Culture-medium proteins of human HepaRG cells: 10 µM tebufenpyrad vs DMSO for 24 h

Tebufenpyrad is a pesticide that inhibits mitochondrial complex I of the respiratory chain. Differentiated human HepaRG liver cells were given fresh medium with 10 µM tebufenpyrad or with 1% DMSO alone. The proteins in the medium were compared after 24 h.

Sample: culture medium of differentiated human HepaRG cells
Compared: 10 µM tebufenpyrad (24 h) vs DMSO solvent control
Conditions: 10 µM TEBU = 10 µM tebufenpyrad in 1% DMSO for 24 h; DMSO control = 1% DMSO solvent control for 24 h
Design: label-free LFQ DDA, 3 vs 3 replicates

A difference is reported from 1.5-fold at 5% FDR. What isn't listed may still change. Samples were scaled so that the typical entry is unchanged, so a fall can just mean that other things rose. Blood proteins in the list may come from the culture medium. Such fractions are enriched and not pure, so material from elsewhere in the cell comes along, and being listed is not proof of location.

Of 257 proteins compared, 56 were higher and 80 lower in “10 µM TEBU” than in “DMSO control”.

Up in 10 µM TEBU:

| Gene | Description | Fold change | q |
| --- | --- | --- | --- |
| G6PD | Glucose-6-phosphate 1-dehydrogenase | 10-fold | 6e-06 |
| RPS12 | Small ribosomal subunit protein eS12 | 6.1-fold | 0.0004 |
| PGD | 6-phosphogluconate dehydrogenase, decarboxylating | 5.3-fold | 0.003 |
| CMBL | Carboxymethylenebutenolidase homolog | 4.9-fold | 0.002 |
| GDF15 | Growth/differentiation factor 15 | 4.7-fold | 3e-05 |
| ACSM2A | Acyl-coenzyme A synthetase ACSM2A, mitochondrial | 4.5-fold | 0.03 |
| PRDX3 | Thioredoxin-dependent peroxide reductase, mitochondrial | 4.1-fold | 0.04 |
| HINT1 | Adenosine 5'-monophosphoramidase HINT1 | 3.9-fold | 0.001 |
| TXNRD1 | Thioredoxin reductase 1, cytoplasmic | 3.7-fold | 0.0004 |
| ALDH2 | Aldehyde dehydrogenase, mitochondrial | 3.7-fold | 0.002 |
| GLRX | Glutaredoxin-1 | 3.6-fold | 0.02 |
| DPYSL2 | Dihydropyrimidinase-related protein 2 | 3.6-fold | 0.0001 |
| GLUL | Glutamine synthetase | 3.6-fold | 0.004 |
| UGDH | UDP-glucose 6-dehydrogenase | 3.5-fold | 0.007 |
| EEF1G | Elongation factor 1-gamma | 3.4-fold | 0.003 |
| RPL12 | Large ribosomal subunit protein uL11 | 3.4-fold | 0.005 |
| ECHS1 | Enoyl-CoA hydratase, mitochondrial | 3.4-fold | 0.01 |
| YWHAG | 14-3-3 protein gamma | 3.3-fold | 0.006 |
| ACTN4 | Alpha-actinin-4 | 3.2-fold | 0.01 |
| NNMT | Nicotinamide N-methyltransferase | 3.2-fold | 0.005 |
| GPT | Alanine aminotransferase 1 | 3-fold | 0.004 |
| EPHX1 | Epoxide hydrolase 1 | 3-fold | 0.01 |
| EEF2 | Elongation factor 2 | 3-fold | 0.006 |
| IDI1 | Isopentenyl-diphosphate Delta-isomerase 1 | 3-fold | 0.008 |
| IGFBP1 | Insulin-like growth factor-binding protein 1 | 2.9-fold | 0.008 |
| GPI | Glucose-6-phosphate isomerase | 2.8-fold | 0.004 |
| PKM | Pyruvate kinase PKM | 2.6-fold | 0.0002 |
| GBE1 | 1,4-alpha-glucan-branching enzyme | 2.6-fold | 0.0003 |
| DDT/DDTL | D-dopachrome decarboxylase | 2.6-fold | 0.0001 |
| GAPDH | Glyceraldehyde-3-phosphate dehydrogenase | 2.6-fold | 0.0003 |
| ALDOA | Fructose-bisphosphate aldolase A | 2.5-fold | 0.002 |
| FDPS | Farnesyl pyrophosphate synthase | 2.5-fold | 0.0005 |
| ACAA2 | 3-ketoacyl-CoA thiolase, mitochondrial | 2.5-fold | 0.01 |
| MDH2 | Malate dehydrogenase, mitochondrial | 2.4-fold | 0.002 |
| VCP | Transitional endoplasmic reticulum ATPase | 2.2-fold | 0.03 |
| GOT1 | Aspartate aminotransferase, cytoplasmic | 2.2-fold | 0.006 |
| PGK1 | Phosphoglycerate kinase 1 | 2.1-fold | 5e-05 |
| VCL | Vinculin | 2.1-fold | 0.04 |
| PCK2 | Phosphoenolpyruvate carboxykinase [GTP], mitochondrial | 2.1-fold | 0.03 |
| PPIA | Peptidyl-prolyl cis-trans isomerase A | 2-fold | 0.0002 |
| BLVRB | Flavin reductase (NADPH) | 1.9-fold | 0.002 |
| MDH1 | Malate dehydrogenase, cytoplasmic | 1.9-fold | 0.002 |
| MIF | Macrophage migration inhibitory factor | 1.9-fold | 0.0005 |
| ENO1 | Alpha-enolase | 1.9-fold | 5e-05 |
| GATM | Glycine amidinotransferase, mitochondrial | 1.9-fold | 0.003 |
| PROCR | Endothelial protein C receptor | 1.9-fold | 0.007 |
| TKT | Transketolase | 1.8-fold | 0.008 |
| NAMPT | Nicotinamide phosphoribosyltransferase | 1.8-fold | 0.01 |
| PGAM1 | Phosphoglycerate mutase 1 | 1.8-fold | 0.002 |
| NME2/NME1/NME2P1 | Nucleoside diphosphate kinase B | 1.7-fold | 0.002 |
| SERPINB1 | Leukocyte elastase inhibitor | 1.7-fold | 0.02 |
| CFL1 | Cofilin-1 | 1.7-fold | 0.003 |
| PRDX6 | Peroxiredoxin-6 | 1.6-fold | 0.0006 |
| HSP90AB1 | Heat shock protein HSP 90-beta | 1.6-fold | 0.01 |
| LDHA | L-lactate dehydrogenase A chain | 1.6-fold | 0.0006 |
| ASS1 | Argininosuccinate synthase | 1.5-fold | 0.003 |

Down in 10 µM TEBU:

| Gene | Protein name | Fold change | q |
| --- | --- | --- | --- |
| CP | Ceruloplasmin | 50-fold | 9e-06 |
| LRG1 | Leucine-rich alpha-2-glycoprotein | 44-fold | 2e-06 |
| SAA4 | Serum amyloid A-4 protein | 35-fold | 5e-06 |
| PROS1 | Vitamin K-dependent protein S | 32-fold | 6e-07 |
| LBP | Lipopolysaccharide-binding protein | 28-fold | 0.0001 |
| SAA1 | Serum amyloid A-1 protein | 24-fold | 1e-06 |
| IGFBP2 | Insulin-like growth factor-binding protein 2 | 21-fold | 7e-07 |
| HABP2 | Factor VII-activating protease | 20-fold | 1e-05 |
| TIMP1 | Metalloproteinase inhibitor 1 | 16-fold | 1e-06 |
| EFEMP1 | EGF-containing fibulin-like extracellular matrix protein 1 | 16-fold | 0.0001 |
| SERPINA3 | Alpha-1-antichymotrypsin | 16-fold | 7e-07 |
| CXCL13 | C-X-C motif chemokine 13 | 15-fold | 0.0001 |
| FSTL1 | Follistatin-related protein 1 | 15-fold | 4e-05 |
| CHI3L1 | Chitinase-3-like protein 1 | 15-fold | 6e-07 |
| RARRES2 | Retinoic acid receptor responder protein 2 | 15-fold | 6e-06 |
| CFH | Complement factor H | 14-fold | 1e-06 |
| FN1 | Fibronectin | 14-fold | 2e-06 |
| APOE | Apolipoprotein E | 14-fold | 2e-06 |
| ANGPTL3 | Angiopoietin-related protein 3 | 13-fold | 4e-05 |
| AGRN | Agrin | 12-fold | 5e-06 |
| C3 | Complement C3 | 12-fold | 7e-07 |
| SLPI | Antileukoproteinase | 12-fold | 1e-06 |
| IGFBP4 | Insulin-like growth factor-binding protein 4 | 12-fold | 2e-06 |
| HTRA1 | Serine protease HTRA1 | 12-fold | 1e-05 |
| MFGE8 | Lactadherin | 11-fold | 0.001 |
| C1S | Complement C1s subcomponent | 11-fold | 2e-06 |
| C1R | Complement C1r subcomponent | 10-fold | 2e-06 |
| CPB2 | Carboxypeptidase B2 | 10-fold | 2e-06 |
| F13B | Coagulation factor XIII B chain | 9.8-fold | 0.04 |
| CFHR1 | Complement factor H-related protein 1 | 9.7-fold | 4e-05 |
| B4GALT1 | Beta-1,4-galactosyltransferase 1 | 9.3-fold | 0.0007 |
| SERPINA5 | Plasma serine protease inhibitor | 9.2-fold | 2e-06 |
| DAG1 | Dystroglycan 1 | 9.1-fold | 0.03 |
| SERPINA4 | Kallistatin | 9.1-fold | 3e-06 |
| FGL1 | Fibrinogen-like protein 1 | 9.1-fold | 3e-06 |
| BMP1 | Bone morphogenetic protein 1 | 9-fold | 0.001 |
| TIMP2 | Metalloproteinase inhibitor 2 | 9-fold | 0.002 |
| CFB | Complement factor B | 8.9-fold | 2e-06 |
| ANG | Angiogenin | 8.8-fold | 8e-05 |
| CFI | Complement factor I | 8.4-fold | 6e-06 |
| CST3 | Cystatin-C | 8.2-fold | 3e-06 |
| CLU | Clusterin | 8.1-fold | 2e-06 |
| LGALS3BP | Galectin-3-binding protein | 8.1-fold | 2e-06 |
| SMOC1 | SPARC-related modular calcium-binding protein 1 | 7.9-fold | 0.002 |
| AZGP1 | Zinc-alpha-2-glycoprotein | 7.6-fold | 2e-06 |
| C4A | Complement C4-A | 7.3-fold | 2e-06 |
| F12 | Coagulation factor XII | 7.2-fold | 3e-05 |
| SERPING1 | Plasma protease C1 inhibitor | 6.8-fold | 2e-06 |
| ORM1 | Alpha-1-acid glycoprotein 1 | 6.4-fold | 2e-06 |
| C4B | Complement C4-B | 5.7-fold | 0.01 |
| ORM2 | Alpha-1-acid glycoprotein 2 | 5.5-fold | 3e-06 |
| TFPI | Tissue factor pathway inhibitor | 5.5-fold | 4e-05 |
| MAN1A1 | Mannosyl-oligosaccharide 1,2-alpha-mannosidase IA | 5.2-fold | 6e-05 |
| CTSD | Cathepsin D | 5.1-fold | 1e-05 |
| SULF2 | Extracellular sulfatase Sulf-2 | 5-fold | 0.01 |
| CPN2 | Carboxypeptidase N subunit 2 | 4.9-fold | 0.0001 |
| AGT | Angiotensinogen | 4.8-fold | 3e-06 |
| B2M | Beta-2-microglobulin | 4.7-fold | 1e-05 |
| TSKU | Tsukushi | 4.2-fold | 0.0001 |
| NUCB1 | Nucleobindin-1 | 4.1-fold | 4e-05 |
| GPC1 | Glypican-1 | 3.4-fold | 3e-05 |
| ADH4 | All-trans-retinol dehydrogenase [NAD(+)] ADH4 | 3.2-fold | 0.0008 |
| COL6A1 | Collagen alpha-1(VI) chain | 3-fold | 0.003 |
| SDF4 | 45 kDa calcium-binding protein | 2.8-fold | 0.0009 |
| BHMT | Betaine--homocysteine S-methyltransferase 1 | 2.6-fold | 0.002 |
| AOC3/AOC2 | Amine oxidase [copper-containing] 3 | 2.5-fold | 0.008 |
| H2AC18/H2AC11/H2AC14/… | Histone H2A type 2-A | 2.4-fold | 0.0002 |
| CTSB | Cathepsin B | 2-fold | 0.002 |
| MMP3 | Stromelysin-1 | 2-fold | 0.004 |
| ADH1B | All-trans-retinol dehydrogenase [NAD(+)] ADH1B | 2-fold | 0.0005 |
| PSMA1 | Proteasome subunit alpha type-1 | 2-fold | 0.001 |
| CD59 | CD59 glycoprotein | 2-fold | 0.005 |
| HSPA5 | Endoplasmic reticulum chaperone BiP | 1.9-fold | 0.006 |
| HPD | 4-hydroxyphenylpyruvate dioxygenase | 1.7-fold | 0.005 |
| ALDOB | Fructose-bisphosphate aldolase B | 1.7-fold | 0.0003 |
| ACTA1/ACTC1/ACTA2/… | Actin, alpha skeletal muscle | 1.7-fold | 0.0008 |
| INS/INS-IGF2 | Insulin | 1.6-fold | 0.001 |
| DCXR | L-xylulose reductase | 1.6-fold | 0.02 |
| ANXA5 | Annexin A5 | 1.6-fold | 0.03 |
| H4C1 | Histone H4 | 1.5-fold | 0.01 |

Hepatocyte-secreted plasma proteins drop sharply, among them ceruloplasmin, LRG1, serum amyloid A, protein S, complement factors and coagulation factors. Cytosolic and mitochondrial enzymes such as G6PD, PRDX3, glutamine synthetase and alanine aminotransferase are higher in the medium, which most likely marks release from damaged cells. At this dose the medium's composition shifts from secreted toward intracellular proteins.